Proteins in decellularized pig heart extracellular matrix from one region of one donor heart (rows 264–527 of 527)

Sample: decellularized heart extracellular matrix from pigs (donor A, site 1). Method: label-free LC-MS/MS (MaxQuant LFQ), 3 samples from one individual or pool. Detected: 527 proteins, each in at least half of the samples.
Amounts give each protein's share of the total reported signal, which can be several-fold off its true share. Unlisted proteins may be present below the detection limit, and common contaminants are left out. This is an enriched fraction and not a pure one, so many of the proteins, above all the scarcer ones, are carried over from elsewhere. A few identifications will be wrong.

gene_name,protein,abundance (ppm),seen_in
CACYBP,Siah-Interact_N domain-containing protein,460,3/3
A0A5G2QXT5,Ig-like domain-containing protein,460,3/3
SGTA,Uncharacterized protein,450,3/3
PALM2AKAP2,AKAP2_C domain-containing protein,450,3/3
ANP32A,Acidic leucine-rich nuclear phosphoprotein 32 family member A,450,3/3
DCTN1,Dynactin subunit 1,440,3/3
HAPLN3,Uncharacterized protein,440,3/3
PKM,Pyruvate kinase,440,3/3
DPY30,Protein dpy-30 homolog isoform 1,440,3/3
USO1,Uso1_p115_head domain-containing protein,430,3/3
ARVCF,Uncharacterized protein,430,3/3
PAPLN,Uncharacterized protein,430,3/3
SMTN,Calponin-homology (CH) domain-containing protein,430,3/3
KIF5B,Kinesin-like protein,420,3/3
CD55,Uncharacterized protein,420,3/3
SEC31A,WD_REPEATS_REGION domain-containing protein,420,3/3
ISYNA1,Inositol-3-phosphate synthase 1,420,3/3
NES,IF rod domain-containing protein,420,3/3
PGAM2,Phosphoglycerate mutase,420,3/3
PALLD,Palladin isoform X1,420,3/3
PALMD,Palmdelphin,410,3/3
EHD2,Uncharacterized protein,410,3/3
BCL2L13,Uncharacterized protein,410,3/3
DBNL,Uncharacterized protein,410,3/3
CKMT2,Creatine kinase,400,3/3
OPTN,Optineurin,400,3/3
VWA1,von Willebrand factor A domain-containing protein 1 isoform 1,400,3/3
MYOM3,Uncharacterized protein,400,3/3
A0A5G2R529,Cobl domain-containing protein,400,3/3
CEP290,Centrosomal protein of 290 kDa isoform X2,390,3/3
TAF15,Uncharacterized protein,390,3/3
IGBP1,Uncharacterized protein,380,3/3
RBPMS,RNA-binding protein with multiple splicing isoform A,380,3/3
TOM1,Uncharacterized protein,380,3/3
OGN,Mimecan,370,3/3
VWF,von Willebrand factor,370,3/3
CAPZB,F-actin-capping protein subunit beta,370,3/3
NCL,Nucleolin,370,3/3
HOOK3,Calponin-homology (CH) domain-containing protein,370,3/3
RNF123,RING-type domain-containing protein,360,3/3
VCP,Transitional endoplasmic reticulum ATPase,360,3/3
THSD4,Thrombospondin type-1 domain-containing protein 4 isoform X1,360,3/3
PLEKHA7,PH domain-containing protein,360,3/3
ADSS1,Adenylosuccinate synthetase isozyme 1,360,3/3
ALYREF,RRM domain-containing protein,360,3/3
C4A,C4a anaphylatoxin,350,3/3
CCT8,CCT-theta,350,3/3
SERPINH1,Collagen-binding protein,350,3/3
TJP1,Uncharacterized protein,350,3/3
PRKAR2A,cAMP-dependent protein kinase type II-alpha regulatory subunit,340,3/3
MYL2,MYL2,340,3/3
COL5A1,Fibrillar collagen NC1 domain-containing protein,340,3/3
CLTC,Clathrin heavy chain,340,3/3
CCT2,CCT-beta,340,3/3
LMOD2,Uncharacterized protein,340,3/3
UBA1,Ubiquitin-activating enzyme E1,340,3/3
PARVA,Uncharacterized protein,330,3/3
MAPRE1,APC-binding protein EB1,330,3/3
CP,Uncharacterized protein,330,3/3
KANK2,ANK_REP_REGION domain-containing protein,330,3/3
COL3A1,Uncharacterized protein,330,3/3
GATD3A,Glutamine amidotransferase class 1 domain containing 3,330,3/3
UTRN,Uncharacterized protein,330,3/3
SPON1,F-spondin,320,3/3
RBMX,RRM domain-containing protein,320,3/3
LTBP1,Uncharacterized protein,320,3/3
PPP1CB,Serine/threonine-protein phosphatase PP1-beta catalytic subunit,310,3/3
PROB1,Proline-rich basic protein 1,310,3/3
C11orf1,Heat shock protein beta-2,310,3/3
MAP1B,Uncharacterized protein,300,3/3
DTNA,ZZ-type domain-containing protein,300,3/3
EFHD1,Uncharacterized protein,300,3/3
KNG1,Uncharacterized protein,290,3/3
ANXA1,Annexin A1,290,3/3
AP2B1,AP complex subunit beta,290,3/3
DDX3X,RNA helicase,290,3/3
PDLIM7,PDZ domain-containing protein,290,3/3
HSD17B8,(3R)-3-hydroxyacyl-CoA dehydrogenase,290,3/3
DR1,Down-regulator of transcription 1,280,3/3
HNRNPDL,Heterogeneous nuclear ribonucleoprotein D-like isoform a,280,3/3
PXN,Uncharacterized protein,280,3/3
ACTN4,Uncharacterized protein,270,3/3
OXSR1,Serine/threonine-protein kinase OSR1,270,3/3
HNRNPF,Heterogeneous nuclear ribonucleoprotein F,270,3/3
NEXN,Ig-like domain-containing protein,270,3/3
API5,Uncharacterized protein,270,3/3
NUMA1,Uncharacterized protein,270,3/3
EPN2,ENTH domain-containing protein,270,3/3
VIM,Vimentin,260,3/3
HSPE1,"10 kDa heat shock protein, mitochondrial",260,3/3
MAVS,Mitochondrial antiviral-signaling protein isoform 1,260,3/3
HUWE1,HECT-type E3 ubiquitin transferase,260,3/3
ACOT4,Uncharacterized protein,260,3/3
ACTN1,Uncharacterized protein,260,3/3
PXDN,Peroxidase,260,3/3
DRAP1,CBFD_NFYB_HMF domain-containing protein,250,3/3
ZADH2,Prostaglandin reductase 3 isoform 1,250,3/3
SERPINC1,Antithrombin-III,250,3/3
MSRB3,Peptide-methionine (R)-S-oxide reductase,240,3/3
PPP1R13L,Uncharacterized protein,240,3/3
PPP1R12B,Protein phosphatase 1 regulatory subunit,240,3/3
TRIM55,Uncharacterized protein,240,3/3
PACSIN3,Uncharacterized protein,240,3/3
MATR3,Uncharacterized protein,240,3/3
CTTN,SH3 domain-containing protein,240,2/3
ITGB1,Integrin beta-1,230,3/3
AK3,Nucleoside-diphosphate kinase,230,3/3
LOC100154071,Histone H2A,230,3/3
SRSF3,RRM domain-containing protein,230,3/3
EHD4,EH domain-containing protein 4,230,3/3
ZYX,Zyxin,230,3/3
BTF3,Transcription factor BTF3,230,3/3
ACCSL,Alpha-ketoglutarate-dependent dioxygenase alkB homolog 3,230,3/3
P4HB,Protein disulfide-isomerase,230,3/3
RTN4,Reticulon,230,3/3
ASPN,LRRNT domain-containing protein,230,3/3
CSTF2,RRM domain-containing protein,230,3/3
USP5,Ubiquitin carboxyl-terminal hydrolase,220,3/3
FERMT2,PH domain-containing protein,220,3/3
PYGL,"Alpha-1,4 glucan phosphorylase",220,3/3
MMRN2,Uncharacterized protein,220,3/3
POPDC1,Popeye domain-containing protein 1,220,3/3
ATP5F1B,ATP synthase subunit beta,220,3/3
ACSS2,Propionate--CoA ligase,210,3/3
CCT6A,Uncharacterized protein,210,3/3
SEC24C,Uncharacterized protein,210,3/3
CKB,Creatine kinase B-type,210,3/3
AP2A1,AP-2 complex subunit alpha,210,3/3
EEF1G,Elongation factor 1-gamma,210,3/3
KYAT3,Cysteine-S-conjugate beta-lyase 2,210,3/3
IQGAP1,Uncharacterized protein,210,3/3
LONP1,"Lon protease homolog, mitochondrial",200,3/3
SLC8A1,Na(+)/Ca(2+)-exchange protein 1,200,3/3
DDX1,ATP-dependent RNA helicase DDX1,200,3/3
HIST1H2BD,Histone H2B,200,3/3
CCT5,Uncharacterized protein,200,3/3
COX5B,"Cytochrome c oxidase subunit 5B, mitochondrial",190,3/3
ATXN2,LsmAD domain-containing protein,190,3/3
ABRAXAS2,MPN domain-containing protein,190,3/3
TPM2,Uncharacterized protein,190,3/3
KTN1,Uncharacterized protein,190,3/3
RTCA,RNA 3-terminal phosphate cyclase,190,3/3
PTK2,Non-specific protein-tyrosine kinase,180,3/3
EIF3A,Eukaryotic translation initiation factor 3 subunit A,180,3/3
SEPTIN8,Septin-type G domain-containing protein,180,3/3
LOC100156325,SERPIN domain-containing protein,180,3/3
STAT1,Signal transducer and activator of transcription 1,180,3/3
ENDOG,Endonuclease,180,3/3
SNTB2,Uncharacterized protein,180,3/3
PPP2R1A,Serine/threonine-protein phosphatase 2A 65 kDa regulatory subunit A alpha isoform,180,3/3
HADH,"Hydroxyacyl-coenzyme A dehydrogenase, mitochondrial",170,3/3
SNX9,Sorting nexin,170,3/3
P62802,Histone H4,170,3/3
ACSL1,AMP-binding domain-containing protein,170,3/3
MYH14,Uncharacterized protein,170,3/3
ACADM,"Medium-chain specific acyl-CoA dehydrogenase, mitochondrial",170,3/3
PRKAR1A,cAMP-dependent protein kinase type I-alpha regulatory subunit,170,3/3
MRI1,Methylthioribose-1-phosphate isomerase,160,3/3
VPS35,Vacuolar protein sorting-associated protein 35,160,3/3
FAM120A,Uncharacterized protein,160,3/3
MSN/RDX,Moesin,160,3/3
PRDX2,Peroxiredoxin-2,160,3/3
UNC45B,Protein unc-45 homolog B,160,3/3
DDX39B,Spliceosome RNA helicase DDX39B,160,3/3
ACO2,"Aconitate hydratase, mitochondrial",150,3/3
NUDT3,Nucleoside diphosphate linked moiety X-type motif 3,150,2/3
PFKFB2,6-phosphofructo-2-kinase,150,3/3
PARVB,Uncharacterized protein,150,3/3
YBX1,CSD_1 domain-containing protein,150,3/3
AAK1,AP2-associated protein kinase 1,150,3/3
MTSS2,IMD domain-containing protein,150,3/3
YWHAZ,14_3_3 domain-containing protein,150,3/3
NIT2,Omega-amidase NIT2,150,3/3
TUBA8,Tubulin alpha chain,150,2/3
LOC100625180,C-type lectin domain-containing protein,150,3/3
UBAC1,Uncharacterized protein,140,3/3
CRYBG3,Very large A-kinase anchor protein,140,3/3
CLASP1,Uncharacterized protein,140,3/3
EIF4G1,Uncharacterized protein,140,3/3
NHLRC2,NHL repeat-containing protein 2,140,3/3
ATP5MF,"ATP synthase F(0) complex subunit f, mitochondrial",130,3/3
CMYA5,Uncharacterized protein,130,3/3
PLAA,Uncharacterized protein,130,3/3
RETN,Resistin,130,3/3
ECHS1,Uncharacterized protein,130,3/3
EEF1D,Uncharacterized protein,130,3/3
MYO1C,Unconventional myosin-Ic isoform a,130,3/3
XPO1,Importin N-terminal domain-containing protein,130,3/3
KLKB1,Uncharacterized protein,130,3/3
RTRAF,"RNA transcription, translation and transport factor protein",120,3/3
MACF1,Uncharacterized protein,120,3/3
A0A287ALC1,Ig mu chain C region,120,3/3
GDI2,Rab GDP dissociation inhibitor beta,120,3/3
AMBP,Protein AMBP,120,3/3
PAIP1,MIF4G domain-containing protein,110,3/3
CPNE1,C2 domain-containing protein,110,3/3
FAM92A,Uncharacterized protein,110,2/3
SCRIB,PDZ domain-containing protein,110,3/3
NAP1L4,Nucleosome assembly protein 1-like 4,110,3/3
COPS7A,PCI domain-containing protein,110,3/3
PRDX1,1-cysPrx_C domain-containing protein,110,3/3
GPT,Alanine aminotransferase 1,110,3/3
BAG6,Large proline-rich protein BAG6,110,3/3
OGA,Uncharacterized protein,110,3/3
CAND2,TIP120 domain-containing protein,110,3/3
ANXA6,Annexin,100,3/3
WDR1,WD repeat-containing protein 1,100,3/3
DNM2,Dynamin GTPase,99,3/3
AFDN,Uncharacterized protein,99,3/3
FETUB,Fetuin-B isoform 1,99,3/3
UBR4,UBR-type domain-containing protein,99,3/3
FKBP3,Peptidylprolyl isomerase,98,3/3
CTNND1,Uncharacterized protein,98,3/3
DHRS4,Dehydrogenase/reductase SDR family member 4,97,2/3
APOBEC2,CMP/dCMP-type deaminase domain-containing protein,94,3/3
USP15,Ubiquitin carboxyl-terminal hydrolase,93,3/3
LIMCH1,Uncharacterized protein,93,3/3
SRSF1,Serine/arginine-rich splicing factor 1,91,3/3
UFL1,E3 UFM1-protein ligase 1,88,3/3
SF3B1,SF3b1 domain-containing protein,88,3/3
HMGCL,Pyruvate carboxyltransferase domain-containing protein,87,3/3
ENO3,Beta-enolase,84,3/3
TRIP10,Uncharacterized protein,82,3/3
CPNE3,C2 domain-containing protein,80,3/3
IST1,IST1 homolog,79,3/3
TIAL1,Uncharacterized protein,77,3/3
MB,Myoglobin,74,3/3
PHLDB1,PH domain-containing protein,73,2/3
CUL4A,CULLIN_2 domain-containing protein,71,3/3
ARHGAP18,Rho-GAP domain-containing protein,70,3/3
CAMK2B,Calcium/calmodulin-dependent protein kinase,68,3/3
GALK1,Galactokinase,67,2/3
GCN1,TOG domain-containing protein,65,3/3
RNH1,Ribonuclease inhibitor,63,3/3
A1BG,Alpha-1B-glycoprotein,59,3/3
RILP,Uncharacterized protein,58,3/3
C1QBP,"Complement component 1 Q subcomponent-binding protein, mitochondrial",57,3/3
YWHAH,14_3_3 domain-containing protein,54,2/3
FARSB,Phenylalanyl-tRNA synthetase beta subunit,54,3/3
ACOT9,"Acyl-coenzyme A thioesterase 9, mitochondrial",52,2/3
KIF13B,Kinesin-like protein,50,3/3
ECPAS,Vac14_Fab1_bd domain-containing protein,48,3/3
G6PD,Glucose-6-phosphate 1-dehydrogenase,48,3/3
USP24,Uncharacterized protein,46,3/3
MAP1S,Uncharacterized protein,44,3/3
DST,Uncharacterized protein,42,3/3
SNRNP200,Uncharacterized protein,39,3/3
CSE1L,Importin N-terminal domain-containing protein,39,3/3
YWHAG,Uncharacterized protein,39,3/3
MYBBP1A,Uncharacterized protein,37,3/3
PGM5,Uncharacterized protein,36,3/3
DCXR,L-xylulose reductase isoform 1,35,3/3
NT5C2,Uncharacterized protein,33,3/3
PSMC4,26S proteasome AAA-ATPase subunit RPT3,31,2/3
ACLY,ATP-citrate synthase,31,2/3
PSMD2,26S proteasome non-ATPase regulatory subunit 2,30,3/3
TPR,Nucleoprotein TPR,28,3/3
FARSA,Phenylalanine--tRNA ligase,25,2/3
HSP90AB1,HATPase_c domain-containing protein,23,2/3
KPNA6,Importin subunit alpha,23,3/3
EHBP1L1,Uncharacterized protein,20,3/3
STAT6,Signal transducer and activator of transcription,16,3/3
TOM1L2,TOM1-like protein 2 isoform 10,15,3/3
LCP1,Uncharacterized protein,13,3/3